**Sus scrofa DOCK2, Dedicator of cytokinesis 2 [XP_020932294.1]**

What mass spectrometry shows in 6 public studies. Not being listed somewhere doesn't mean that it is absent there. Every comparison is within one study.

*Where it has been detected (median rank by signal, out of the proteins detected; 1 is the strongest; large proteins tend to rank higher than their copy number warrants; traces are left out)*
• airway leukocytes; no. 800 of 2400 (1 study)
• peripheral blood mononuclear cells; no. 930 of 2800 (1 study)
• proximal colon; no. 1400 of 3500 (1 study)
• lung; no. 1900 of 6100 (1 study)
• lung lower lobe; no. 1400 of 3200 (1 study)
• lung upper lobe; no. 1400 of 2900 (1 study)
• lung; no. 2100 of 4600 (1 study)
• jejunum; no. 2300 of 3500 (1 study)